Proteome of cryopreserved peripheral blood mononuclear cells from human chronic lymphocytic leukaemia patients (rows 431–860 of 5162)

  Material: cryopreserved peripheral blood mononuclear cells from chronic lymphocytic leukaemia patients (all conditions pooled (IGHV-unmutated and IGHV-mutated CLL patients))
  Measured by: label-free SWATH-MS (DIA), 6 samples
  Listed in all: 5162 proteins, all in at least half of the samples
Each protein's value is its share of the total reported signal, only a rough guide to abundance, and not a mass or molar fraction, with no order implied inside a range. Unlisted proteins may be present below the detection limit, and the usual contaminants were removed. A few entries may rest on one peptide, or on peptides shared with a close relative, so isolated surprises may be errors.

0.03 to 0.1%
  AARS1 – Alanine--tRNA ligase, cytoplasmic [P49588]
  ABCE1 – ATP-binding cassette sub-family E member 1 [P61221]
  ABHD10 – Palmitoyl-protein thioesterase ABHD10, mitochondrial [Q9NUJ1]
  ABHD14B – Putative protein-lysine deacylase ABHD14B [Q96IU4]
  ACADS – Short-chain specific acyl-CoA dehydrogenase, mitochondrial [P16219]
  ACOT9 – Acyl-coenzyme A thioesterase 9, mitochondrial [Q9Y305]
  ACSL3 – Fatty acid CoA ligase Acsl3 [O95573]
  ACSS1 – Acetyl-coenzyme A synthetase 2-like, mitochondrial [Q9NUB1]
  ACTN4 – Alpha-actinin-4 [O43707]
  ACTR3B – Actin-related protein 3B [Q9P1U1]
  ADD1 – Alpha-adducin [P35611]
  ADD3 – Gamma-adducin [Q9UEY8]
  ADH5 – Alcohol dehydrogenase class-3 [P11766]
  ADK – Adenosine kinase [P55263]
  AGPAT5 – 1-acyl-sn-glycerol-3-phosphate acyltransferase epsilon [Q9NUQ2]
  AHSA1 – Activator of 90 kDa heat shock protein ATPase homolog 1 [O95433]
  AK3 – GTP:AMP phosphotransferase AK3, mitochondrial [Q9UIJ7]
  AKAP13 – A-kinase anchor protein 13 [Q12802]
  AKR1B1 – Aldo-keto reductase family 1 member B1 [P15121]
  ALDOC – Fructose-bisphosphate aldolase C [P09972]
  ALOX5 – Polyunsaturated fatty acid 5-lipoxygenase [P09917]
  ANKRD44 – Serine/threonine-protein phosphatase 6 regulatory ankyrin repeat subunit B [Q8N8A2]
  ANP32B – Acidic leucine-rich nuclear phosphoprotein 32 family member B [Q92688]
  ANXA4 – Annexin A4 [P09525]
  ANXA7 – Annexin A7 [P20073]
  AP1B1 – AP-1 complex subunit beta-1 [Q10567]
  AP1G1 – AP-1 complex subunit gamma-1 [O43747]
  AP1M1 – AP-1 complex subunit mu-1 [Q9BXS5]
  AP2A1 – AP-2 complex subunit alpha-1 [O95782]
  APEH – Acylamino-acid-releasing enzyme [P13798]
  APPL1 – DCC-interacting protein 13-alpha [Q9UKG1]
  AQR – RNA helicase aquarius [O60306]
  ARHGAP1 – Rho GTPase-activating protein 1 [Q07960]
  ARHGAP17 – Rho GTPase-activating protein 17 [Q68EM7]
  ARHGEF18 – Rho guanine nucleotide exchange factor 18 [Q6ZSZ5]
  ARL6IP5 – PRA1 family protein 3 [O75915]
  ASAH1 – Acid ceramidase [Q13510]
  ATP1A1 – Sodium/potassium-transporting ATPase subunit alpha-1 [P05023]
  ATP5ME – ATP synthase F(0) complex subunit e, mitochondrial [P56385]
  ATP5MF – ATP synthase F(0) complex subunit f, mitochondrial [P56134]
  ATP6V1A – V-type proton ATPase catalytic subunit A [P38606]
  ATP6V1B2 – V-type proton ATPase subunit B, brain isoform [P21281]
  BACC1 – BPTF-associated chromatin complex component 1 [Q8IXM2]
  BANF1 – Barrier-to-autointegration factor [O75531]
  BCAP31 – B-cell receptor-associated protein 31 [P51572]
  BPNT1 – 3'(2'),5'-bisphosphate nucleotidase 1 [O95861]
  CANX – Calnexin [P27824]
  CAPZA1 – F-actin-capping protein subunit alpha-1 [P52907]
  CBR1 – Carbonyl reductase [NADPH] 1 [P16152]
  CCDC25 – Coiled-coil domain-containing protein 25 [Q86WR0]
  CCT7 – T-complex protein 1 subunit eta [Q99832]
  CD37 – Leukocyte antigen CD37 [P11049]
  CDC37 – Hsp90 co-chaperone Cdc37 [Q16543]
  CDK11B – Cyclin-dependent kinase 11B [P21127]
  CFL1 – Cofilin-1 [P23528]
  CNOT1 – CCR4-NOT transcription complex subunit 1 [A5YKK6]
  COPG1 – Coatomer subunit gamma-1 [Q9Y678]
  CORO1B – Coronin-1B [Q9BR76]
  CORO7 – Coronin-7 [P57737]
  COTL1 – Coactosin-like protein [Q14019]
  COX5B – Cytochrome c oxidase subunit 5B, mitochondrial [P10606]
  CPNE1 – Copine-1 [Q99829]
  CPSF6 – Cleavage and polyadenylation specificity factor subunit 6 [Q16630]
  CTBP1 – C-terminal-binding protein 1 [Q13363]
  CUL3 – Cullin-3 [Q13618]
  CYFIP2 – Cytoplasmic FMR1-interacting protein 2 [Q96F07]
  DARS2 – Aspartate--tRNA ligase, mitochondrial [Q6PI48]
  DAZAP1 – DAZ-associated protein 1 [Q96EP5]
  DBNL – Drebrin-like protein [Q9UJU6]
  DCK – Deoxycytidine kinase [P27707]
  DCTN2 – Dynactin subunit 2 [Q13561]
  DCXR – L-xylulose reductase [Q7Z4W1]
  DDT – D-dopachrome decarboxylase [P30046]
  DDX23 – Probable ATP-dependent RNA helicase DDX23 [Q9BUQ8]
  DIAPH1 – Protein diaphanous homolog 1 [O60610]
  DLD – Dihydrolipoyl dehydrogenase, mitochondrial [P09622]
  DNAJC13 – DnaJ homolog subfamily C member 13 [O75165]
  DNAJC8 – DnaJ homolog subfamily C member 8 [O75937]
  DOCK10 – Dedicator of cytokinesis protein 10 [Q96BY6]
  DOCK11 – Dedicator of cytokinesis protein 11 [Q5JSL3]
  DPP3 – Dipeptidyl peptidase 3 [Q9NY33]
  ECI1 – Enoyl-CoA delta isomerase 1, mitochondrial [P42126]
  EEF1G – Elongation factor 1-gamma [P26641]
  EEFSEC – Selenocysteine-specific elongation factor [P57772]
  EHD1 – EH domain-containing protein 1 [Q9H4M9]
  EIF2S3 – Eukaryotic translation initiation factor 2 subunit 3 [P41091]
  EIF3B – Eukaryotic translation initiation factor 3 subunit B [P55884]
  EIF3C – Eukaryotic translation initiation factor 3 subunit C [Q99613]
  EIF3F – Eukaryotic translation initiation factor 3 subunit F [O00303]
  EIF4A1 – Eukaryotic initiation factor 4A-I [P60842]
  EIF4A2 – Eukaryotic initiation factor 4A-II [Q14240]
  EIF4A3 – Eukaryotic initiation factor 4A-III [P38919]
  EIF4G2 – Eukaryotic translation initiation factor 4 gamma 2 [P78344]
  EIF4H – Eukaryotic translation initiation factor 4H [Q15056]
  ELMO1 – Engulfment and cell motility protein 1 [Q92556]
  EML2 – Echinoderm microtubule-associated protein-like 2 [O95834]
  ERAP2 – Endoplasmic reticulum aminopeptidase 2 [Q6P179]
  ERGIC1 – Endoplasmic reticulum-Golgi intermediate compartment protein 1 [Q969X5]
  ERP44 – Endoplasmic reticulum resident protein 44 [Q9BS26]
  EVL – Ena/VASP-like protein [Q9UI08]
  EWSR1 – RNA-binding protein EWS [Q01844]
  FEN1 – Flap endonuclease 1 [P39748]
  FERMT3 – Fermitin family homolog 3 [Q86UX7]
  FH – Fumarate hydratase, mitochondrial [P07954]
  FKBP4 – Peptidyl-prolyl cis-trans isomerase FKBP4 [Q02790]
  FLOT1 – Flotillin-1 [O75955]
  FMNL1 – Formin-like protein 1 [O95466]
  FNBP1 – Formin-binding protein 1 [Q96RU3]
  GARS1 – Glycine--tRNA ligase [P41250]
  GART – Trifunctional purine biosynthetic protein adenosine-3 [P22102]
  GCDH – Glutaryl-CoA dehydrogenase, mitochondrial [Q92947]
  GCN1 – Stalled ribosome sensor GCN1 [Q92616]
  GLO1 – Lactoylglutathione lyase [Q04760]
  GLS – Glutaminase kidney isoform, mitochondrial [O94925]
  GLYR1 – Cytokine-like nuclear factor N-PAC [Q49A26]
  GP1BA – Platelet glycoprotein Ib alpha chain [P07359]
  GPI – Glucose-6-phosphate isomerase [P06744]
  GSS – Glutathione synthetase [P48637]
  GSTK1 – Glutathione S-transferase kappa 1 [Q9Y2Q3]
  GSTP1 – Glutathione S-transferase P [P09211]
  HADH – Hydroxyacyl-coenzyme A dehydrogenase, mitochondrial [Q16836]
  HGH1 – Protein HGH1 homolog [Q9BTY7]
  HLA-DOB – HLA class II histocompatibility antigen, DO beta chain [P13765]
  HMGCL – Hydroxymethylglutaryl-CoA lyase, mitochondrial [P35914]
  HNRNPA1 – Heterogeneous nuclear ribonucleoprotein A1 [P09651]
  HNRNPC – Heterogeneous nuclear ribonucleoproteins C1/C2 [P07910]
  HNRNPH2 – Heterogeneous nuclear ribonucleoprotein H2 [P55795]
  HPRT1 – Hypoxanthine-guanine phosphoribosyltransferase [P00492]
  HSDL2 – Hydroxysteroid dehydrogenase-like protein 2 [Q6YN16]
  HSPB1 – Heat shock protein beta-1 [P04792]
  HSPH1 – Heat shock protein 105 kDa [Q92598]
  HUWE1 – E3 ubiquitin-protein ligase HUWE1 [Q7Z6Z7]
  IARS1 – Isoleucine--tRNA ligase, cytoplasmic [P41252]
  IDH2 – Isocitrate dehydrogenase [NADP], mitochondrial [P48735]
  IFI16 – Gamma-interferon-inducible protein 16 [Q16666]
  IKZF3 – Zinc finger protein Aiolos [Q9UKT9]
  IL16 – Pro-interleukin-16 [Q14005]
  IMPA1 – Inositol monophosphatase 1 [P29218]
  IRF8 – Interferon regulatory factor 8 [Q02556]
  ISG20 – Interferon-stimulated gene 20 kDa protein [Q96AZ6]
  IST1 – IST1 homolog [P53990]
  ITPR1 – Inositol 1,4,5-trisphosphate-gated calcium channel ITPR1 [Q14643]
  ITSN2 – Intersectin-2 [Q9NZM3]
  IVD – Isovaleryl-CoA dehydrogenase, mitochondrial [P26440]
  KARS1 – Lysine--tRNA ligase [Q15046]
  LAP3 – Cytosol aminopeptidase [P28838]
  LARS1 – Leucine--tRNA ligase, cytoplasmic [Q9P2J5]
  LETM1 – Mitochondrial proton/calcium exchanger protein [O95202]
  LRRC47 – Leucine-rich repeat-containing protein 47 [Q8N1G4]
  LSP1 – Lymphocyte-specific protein 1 [P33241]
  M6PR – Cation-dependent mannose-6-phosphate receptor [P20645]
  MAPK1 – Mitogen-activated protein kinase 1 [P28482]
  MARS1 – Methionine--tRNA ligase, cytoplasmic [P56192]
  MAT2B – Methionine adenosyltransferase 2 subunit beta [Q9NZL9]
  MCCC2 – Methylcrotonoyl-CoA carboxylase beta chain, mitochondrial [Q9HCC0]
  ME2 – NAD-dependent malic enzyme, mitochondrial [P23368]
  MTAP – S-methyl-5'-thioadenosine phosphorylase [Q13126]
  MTDH – Protein LYRIC [Q86UE4]
  MYL6 – Myosin light polypeptide 6 [P60660]
  MYO1G – Unconventional myosin-Ig [B0I1T2]
  NAP1L4 – Nucleosome assembly protein 1-like 4 [Q99733]
  NASP – Nuclear autoantigenic sperm protein [P49321]
  NAT10 – RNA cytidine acetyltransferase [Q9H0A0]
  NDUFA5 – NADH dehydrogenase [ubiquinone] 1 alpha subcomplex subunit 5 [Q16718]
  NDUFA9 – NADH dehydrogenase [ubiquinone] 1 alpha subcomplex subunit 9, mitochondrial [Q16795]
  NDUFS3 – NADH dehydrogenase [ubiquinone] iron-sulfur protein 3, mitochondrial [O75489]
  NEK9 – Serine/threonine-protein kinase Nek9 [Q8TD19]
  NFKB1 – Nuclear factor NF-kappa-B p105 subunit [P19838]
  NIPSNAP1 – Protein NipSnap homolog 1 [Q9BPW8]
  NOMO2 – BOS complex subunit NOMO2 [Q5JPE7]
  NOP58 – Nucleolar protein 58 [Q9Y2X3]
  NRF1 – Nuclear respiratory factor 1 [Q16656]
  NUCB1 – Nucleobindin-1 [Q02818]
  NUCKS1 – Nuclear ubiquitous casein and cyclin-dependent kinase substrate 1 [Q9H1E3]
  NUP153 – Nuclear pore complex protein Nup153 [P49790]
  NUP205 – Nuclear pore complex protein Nup205 [Q92621]
  NUP214 – Nuclear pore complex protein Nup214 [P35658]
  NUP50 – Nuclear pore complex protein Nup50 [Q9UKX7]
  NUP88 – Nuclear pore complex protein Nup88 [Q99567]
  NUTF2 – Nuclear transport factor 2 [P61970]
  OGT – UDP-N-acetylglucosamine--peptide N-acetylglucosaminyltransferase 110 kDa subunit [O15294]
  PAFAH1B2 – Platelet-activating factor acetylhydrolase IB subunit alpha2 [P68402]
  PAFAH1B3 – Platelet-activating factor acetylhydrolase IB subunit alpha1 [Q15102]
  PAK2 – Serine/threonine-protein kinase PAK 2 [Q13177]
  PCYOX1 – Prenylcysteine oxidase 1 [Q9UHG3]
  PDS5A – Sister chromatid cohesion protein PDS5 homolog A [Q29RF7]
  PFAS – Phosphoribosylformylglycinamidine synthase [O15067]
  PFDN2 – Prefoldin subunit 2 [Q9UHV9]
  PGM1 – Phosphoglucomutase-1 [P36871]
  PGRMC2 – Membrane-associated progesterone receptor component 2 [O15173]
  PLIN3 – Perilipin-3 [O60664]
  PLPBP – Pyridoxal phosphate homeostasis protein [O94903]
  PML – Protein PML [P29590]
  PMPCB – Mitochondrial-processing peptidase subunit beta [O75439]
  PNN – Pinin [Q9H307]
  PNP – Purine nucleoside phosphorylase [P00491]
  PNPT1 – Polyribonucleotide nucleotidyltransferase 1, mitochondrial [Q8TCS8]
  PPP1R7 – Protein phosphatase 1 regulatory subunit 7 [Q15435]
  PPP2CA – Serine/threonine-protein phosphatase 2A catalytic subunit alpha isoform [P67775]
  PRDX3 – Thioredoxin-dependent peroxide reductase, mitochondrial [P30048]
  PREP – Prolyl endopeptidase [P48147]
  PRPF40A – Pre-mRNA-processing factor 40 homolog A [O75400]
  PSMA2 – Proteasome subunit alpha type-2 [P25787]
  PSMA3 – Proteasome subunit alpha type-3 [P25788]
  PSMB2 – Proteasome subunit beta type-2 [P49721]
  PSMB3 – Proteasome subunit beta type-3 [P49720]
  PSMB8 – Proteasome subunit beta type-8 [P28062]
  PSMC1 – 26S proteasome regulatory subunit 4 [P62191]
  PSMD1 – 26S proteasome non-ATPase regulatory subunit 1 [Q99460]
  PSMD11 – 26S proteasome non-ATPase regulatory subunit 11 [O00231]
  PSMD13 – 26S proteasome non-ATPase regulatory subunit 13 [Q9UNM6]
  PSMD3 – 26S proteasome non-ATPase regulatory subunit 3 [O43242]
  PTBP3 – Polypyrimidine tract-binding protein 3 [O95758]
  PTPN1 – Tyrosine-protein phosphatase non-receptor type 1 [P18031]
  PTPRCAP – Protein tyrosine phosphatase receptor type C-associated protein [Q14761]
  PUS1 – Pseudouridylate synthase 1 homolog [Q9Y606]
  PYCARD – Apoptosis-associated speck-like protein containing a CARD [Q9ULZ3]
  PYGB – Glycogen phosphorylase, brain form [P11216]
  QARS1 – Glutamine--tRNA ligase [P47897]
  RAB11B – Ras-related protein Rab-11B [Q15907]
  RAC2 – Ras-related C3 botulinum toxin substrate 2 [P15153]
  RACK1 – Small ribosomal subunit protein RACK1 [P63244]
  RAD21 – Double-strand-break repair protein rad21 homolog [O60216]
  RAD23B – UV excision repair protein RAD23 homolog B [P54727]
  RAE1 – mRNA export factor RAE1 [P78406]
  RANBP1 – Ran-specific GTPase-activating protein [P43487]
  RARS1 – Arginine--tRNA ligase, cytoplasmic [P54136]
  RAVER1 – Ribonucleoprotein PTB-binding 1 [Q8IY67]
  RBM12 – RNA-binding protein 12 [Q9NTZ6]
  RBM25 – RNA-binding protein 25 [P49756]
  RBM27 – RNA-binding protein 27 [Q9P2N5]
  RBM39 – RNA-binding protein 39 [Q14498]
  RBMX – RNA-binding motif protein, X chromosome [P38159]
  RCSD1 – CapZ-interacting protein [Q6JBY9]
  RHOA – Transforming protein RhoA [P61586]
  RHOG – Rho-related GTP-binding protein RhoG [P84095]
  RNMT – mRNA cap guanine-N(7) methyltransferase [O43148]
  RNPS1 – RNA-binding protein with serine-rich domain 1 [Q15287]
  RPA3 – Replication protein A 14 kDa subunit [P35244]
  RPL4 – Large ribosomal subunit protein uL4 [P36578]
  RPLP0 – Large ribosomal subunit protein uL10 [P05388]
  RPRD2 – Regulation of nuclear pre-mRNA domain-containing protein 2 [Q5VT52]
  RPS15A – Small ribosomal subunit protein uS8 [P62244]
  RPS19 – Small ribosomal subunit protein eS19 [P39019]
  RPS26 – Small ribosomal subunit protein eS26 [P62854]
  RPS4X – Small ribosomal subunit protein eS4, X isoform [P62701]
  RPS6KA3 – Ribosomal protein S6 kinase alpha-3 [P51812]
  RPS7 – Small ribosomal subunit protein eS7 [P62081]
  RTRAF – RNA transcription, translation and transport factor protein [Q9Y224]
  SAMM50 – Sorting and assembly machinery component 50 homolog [Q9Y512]
  SARNP – SAP domain-containing ribonucleoprotein [P82979]
  SARS2 – Serine--tRNA ligase, mitochondrial [Q9NP81]
  SCCPDH – Saccharopine dehydrogenase-like oxidoreductase [Q8NBX0]
  SCFD1 – Sec1 family domain-containing protein 1 [Q8WVM8]
  SCP2 – Sterol carrier protein 2 [P22307]
  SDHB – Succinate dehydrogenase [ubiquinone] iron-sulfur subunit, mitochondrial [P21912]
  SEC24C – Protein transport protein Sec24C [P53992]
  SEC31A – Protein transport protein Sec31A [O94979]
  SEPTIN6 – Septin-6 [Q14141]
  SERPINB1 – Leukocyte elastase inhibitor [P30740]
  SET – Protein SET [Q01105]
  SETX – Probable helicase senataxin [Q7Z333]
  SF1 – Splicing factor 1 [Q15637]
  SF3A3 – Splicing factor 3A subunit 3 [Q12874]
  SFXN1 – Sideroflexin-1 [Q9H9B4]
  SH3BP1 – SH3 domain-binding protein 1 [Q9Y3L3]
  SIN3A – Paired amphipathic helix protein Sin3a [Q96ST3]
  SLC25A11 – Mitochondrial 2-oxoglutarate/malate carrier protein [Q02978]
  SMAP2 – Stromal membrane-associated protein 2 [Q8WU79]
  SMARCC2 – SWI/SNF complex subunit SMARCC2 [Q8TAQ2]
  SMU1 – WD40 repeat-containing protein SMU1 [Q2TAY7]
  SNRPB – Small nuclear ribonucleoprotein-associated proteins B and B' [P14678]
  SNRPD2 – Small nuclear ribonucleoprotein Sm D2 [P62316]
  SNW1 – SNW domain-containing protein 1 [Q13573]
  SNX18 – Sorting nexin-18 [Q96RF0]
  SNX2 – Sorting nexin-2 [O60749]
  SNX3 – Sorting nexin-3 [O60493]
  SNX5 – Sorting nexin-5 [Q9Y5X3]
  SORD – Sorbitol dehydrogenase [Q00796]
  SRI – Sorcin [P30626]
  SRP68 – Signal recognition particle subunit SRP68 [Q9UHB9]
  SRSF7 – Serine/arginine-rich splicing factor 7 [Q16629]
  SSB – Lupus La protein [P05455]
  ST13 – Hsc70-interacting protein [P50502]
  STIP1 – Stress-induced-phosphoprotein 1 [P31948]
  STRBP – Spermatid perinuclear RNA-binding protein [Q96SI9]
  STRN – Striatin [O43815]
  SUCLA2 – Succinate--CoA ligase [ADP-forming] subunit beta, mitochondrial [Q9P2R7]
  SUPT5H – Transcription elongation factor SPT5 [O00267]
  SWAP70 – Switch-associated protein 70 [Q9UH65]
  SYMPK – Symplekin [Q92797]
  SYNCRIP – Heterogeneous nuclear ribonucleoprotein Q [O60506]
  SYNE3 – Nesprin-3 [Q6ZMZ3]
  TAP1 – Antigen peptide transporter 1 [Q03518]
  TARS1 – Threonine--tRNA ligase 1, cytoplasmic [P26639]
  TCEA1 – Transcription elongation factor A protein 1 [P23193]
  TES – Testin [Q9UGI8]
  THOC2 – THO complex subunit 2 [Q8NI27]
  TIMM8A – Mitochondrial import inner membrane translocase subunit Tim8 A [O60220]
  TMEM43 – Transmembrane protein 43 [Q9BTV4]
  TMPO – Lamina-associated polypeptide 2, isoforms beta/gamma [P42167]
  TMX1 – Thioredoxin-related transmembrane protein 1 [Q9H3N1]
  TNPO1 – Transportin-1 [Q92973]
  TOMM70 – Mitochondrial import receptor subunit TOM70 [O94826]
  TPM4 – Tropomyosin alpha-4 chain [P67936]
  TPP2 – Tripeptidyl-peptidase 2 [P29144]
  TRAP1 – Heat shock protein 75 kDa, mitochondrial [Q12931]
  TRMT2A – tRNA (uracil-5-)-methyltransferase homolog A [Q8IZ69]
  TRRAP – Transformation/transcription domain-associated protein [Q9Y4A5]
  TSTD1 – Thiosulfate:glutathione sulfurtransferase [Q8NFU3]
  TUBB4B – Tubulin beta-4B chain [P68371]
  TWF2 – Twinfilin-2 [Q6IBS0]
  TXN – Thioredoxin [P10599]
  TYMP – Thymidine phosphorylase [P19971]
  U2SURP – U2 snRNP-associated SURP motif-containing protein [O15042]
  UBA2 – SUMO-activating enzyme subunit 2 [Q9UBT2]
  UBA3 – NEDD8-activating enzyme E1 catalytic subunit [Q8TBC4]
  UBLCP1 – Ubiquitin-like domain-containing CTD phosphatase 1 [Q8WVY7]
  UFL1 – E3 UFM1-protein ligase 1 [O94874]
  UNC45A – Protein unc-45 homolog A [Q9H3U1]
  UPF1 – Regulator of nonsense transcripts 1 [Q92900]
  UQCRFS1 – Cytochrome b-c1 complex subunit Rieske, mitochondrial [P47985]
  USO1 – General vesicular transport factor p115 [O60763]
  USP14 – Ubiquitin carboxyl-terminal hydrolase 14 [P54578]
  USP39 – Ubiquitin carboxyl-terminal hydrolase 39 [Q53GS9]
  USP47 – Ubiquitin carboxyl-terminal hydrolase 47 [Q96K76]
  USP5 – Ubiquitin carboxyl-terminal hydrolase 5 [P45974]
  VAT1 – Synaptic vesicle membrane protein VAT-1 homolog [Q99536]
  VPS13C – Intermembrane lipid transfer protein VPS13C [Q709C8]
  VPS26A – Vacuolar protein sorting-associated protein 26A [O75436]
  VWA8 – von Willebrand factor A domain-containing protein 8 [A3KMH1]
  WARS1 – Tryptophan--tRNA ligase, cytoplasmic [P23381]
  WAS – Actin nucleation-promoting factor WAS [P42768]
  WBP11 – WW domain-binding protein 11 [Q9Y2W2]
  WDR5 – WD repeat-containing protein 5 [P61964]
  XPO1 – Exportin-1 [O14980]
  XRCC6 – X-ray repair cross-complementing protein 6 [P12956]
  XRN2 – 5'-3' exoribonuclease 2 [Q9H0D6]
  YARS1 – Tyrosine--tRNA ligase, cytoplasmic [P54577]
  YWHAG – 14-3-3 protein gamma [P61981]
  YWHAH – 14-3-3 protein eta [Q04917]
  YWHAQ – 14-3-3 protein theta [P27348]

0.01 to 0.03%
  ACOT1 – Acyl-coenzyme A thioesterase 1 [Q86TX2]
  ACOT13 – Acyl-coenzyme A thioesterase 13 [Q9NPJ3]
  ACP1 – Low molecular weight phosphotyrosine protein phosphatase [P24666]
  ACSF3 – Malonate--CoA ligase ACSF3, mitochondrial [Q4G176]
  ACTL6A – Actin-like protein 6A [O96019]
  ACTR2 – Actin-related protein 2 [P61160]
  ALDH16A1 – Aldehyde dehydrogenase family 16 member A1 [Q8IZ83]
  ARID1A – AT-rich interactive domain-containing protein 1A [O14497]
  ASCC3 – Activating signal cointegrator 1 complex subunit 3 [Q8N3C0]
  ATP13A1 – Endoplasmic reticulum transmembrane helix translocase [Q9HD20]
  BABAM2 – BRISC and BRCA1-A complex member 2 [Q9NXR7]
  BTK – Tyrosine-protein kinase BTK [Q06187]
  CAST – Calpastatin [P20810]
  CCS – Copper chaperone for superoxide dismutase [O14618]
  CD74 – HLA class II histocompatibility antigen gamma chain [P04233]
  CDIPT – CDP-diacylglycerol--inositol 3-phosphatidyltransferase [O14735]
  CGGBP1 – CGG triplet repeat-binding protein 1 [Q9UFW8]
  CHCHD3 – MICOS complex subunit MIC19 [Q9NX63]
  CIRBP – Cold-inducible RNA-binding protein [Q14011]
  CKAP5 – Cytoskeleton-associated protein 5 [Q14008]
  COPS4 – COP9 signalosome complex subunit 4 [Q9BT78]
  CORO1C – Coronin-1C [Q9ULV4]
  CPNE3 – Copine-3 [O75131]
  CRLF3 – Cytokine receptor-like factor 3 [Q8IUI8]
  CTSH – Pro-cathepsin H [P09668]
  CTSZ – Cathepsin Z [Q9UBR2]
  CUTA – Protein CutA [O60888]
  DCTN1 – Dynactin subunit 1 [Q14203]
  DUT – Deoxyuridine 5'-triphosphate nucleotidohydrolase, mitochondrial [P33316]
  EDC4 – Enhancer of mRNA-decapping protein 4 [Q6P2E9]
  EML4 – Echinoderm microtubule-associated protein-like 4 [Q9HC35]
  ETHE1 – Persulfide dioxygenase ETHE1, mitochondrial [O95571]
  FABP5 – Fatty acid-binding protein 5 [Q01469]
  FKBP1A – Peptidyl-prolyl cis-trans isomerase FKBP1A [P62942]
  FKBP5 – Peptidyl-prolyl cis-trans isomerase FKBP5 [Q13451]
  FLNB – Filamin-B [O75369]
  GMIP – GEM-interacting protein [Q9P107]
  HEATR1 – HEAT repeat-containing protein 1 [Q9H583]
  HMGA1 – High mobility group protein HMG-I/HMG-Y [P17096]
  HMGB3 – High mobility group protein B3 [O15347]
  IDH3B – Isocitrate dehydrogenase [NAD] subunit beta, mitochondrial [O43837]
  IGHD – Immunoglobulin heavy constant delta [P01880]
  ITGA2B – Integrin alpha-IIb [P08514]
  LSM2 – U6 snRNA-associated Sm-like protein LSm2 [Q9Y333]
  MAT2A – S-adenosylmethionine synthase isoform type-2 [P31153]
  MCM2 – DNA replication licensing factor MCM2 [P49736]
  MCM7 – DNA replication licensing factor MCM7 [P33993]
  MRE11 – Double-strand break repair protein MRE11 [P49959]
  MTCH2 – Mitochondrial carrier homolog 2 [Q9Y6C9]
  NAMPT – Nicotinamide phosphoribosyltransferase [P43490]
  NAP1L1 – Nucleosome assembly protein 1-like 1 [P55209]
  NDUFB11 – NADH dehydrogenase [ubiquinone] 1 beta subcomplex subunit 11, mitochondrial [Q9NX14]
  NIBAN3 – Protein Niban 3 [Q86XR2]
  NUP160 – Nuclear pore complex protein Nup160 [Q12769]
  OLA1 – Obg-like ATPase 1 [Q9NTK5]
  OXSR1 – Serine/threonine-protein kinase OSR1 [O95747]
  PALM2AKAP2 – PALM2-AKAP2 fusion protein [Q9Y2D5]
  PCBP1 – Poly(rC)-binding protein 1 [Q15365]
  PCCA – Propionyl-CoA carboxylase alpha chain, mitochondrial [P05165]
  PCCB – Propionyl-CoA carboxylase beta chain, mitochondrial [P05166]
  PDHA1 – Pyruvate dehydrogenase E1 component subunit alpha, somatic form, mitochondrial [P08559]
  PSMD5 – 26S proteasome non-ATPase regulatory subunit 5 [Q16401]
  PSME2 – Proteasome activator complex subunit 2 [Q9UL46]
  RAB18 – Ras-related protein Rab-18 [Q9NP72]
  RABEP2 – Rab GTPase-binding effector protein 2 [Q9H5N1]
  RASSF2 – Ras association domain-containing protein 2 [P50749]
  RBM15 – RNA-binding protein 15 [Q96T37]
  RFC2 – Replication factor C subunit 2 [P35250]
  RPL30 – Large ribosomal subunit protein eL30 [P62888]
  RPN2 – Dolichyl-diphosphooligosaccharide--protein glycosyltransferase subunit 2 [P04844]
  RPS25 – Small ribosomal subunit protein eS25 [P62851]
  RRBP1 – Ribosome-binding protein 1 [Q9P2E9]
  RUFY1 – RUN and FYVE domain-containing protein 1 [Q96T51]
  SARS1 – Serine--tRNA ligase, cytoplasmic [P49591]
  SART1 – U4/U6.U5 tri-snRNP-associated protein 1 [O43290]
  SF3B6 – Splicing factor 3B subunit 6 [Q9Y3B4]
  SLC25A3 – Solute carrier family 25 member 3 [Q00325]
  SOD2 – Superoxide dismutase [Mn], mitochondrial [P04179]
  SP140 – Nuclear body protein SP140 [Q13342]
  STOML2 – Stomatin-like protein 2, mitochondrial [Q9UJZ1]
  TARDBP – TAR DNA-binding protein 43 [Q13148]
  THOC1 – THO complex subunit 1 [Q96FV9]
  THOP1 – Thimet oligopeptidase [P52888]
  THUMPD1 – THUMP domain-containing protein 1 [Q9NXG2]
  TXNDC17 – Thioredoxin domain-containing protein 17 [Q9BRA2]
  UBE2I – SUMO-conjugating enzyme UBC9 [P63279]
  VASP – Vasodilator-stimulated phosphoprotein [P50552]
  XPO7 – Exportin-7 [Q9UIA9]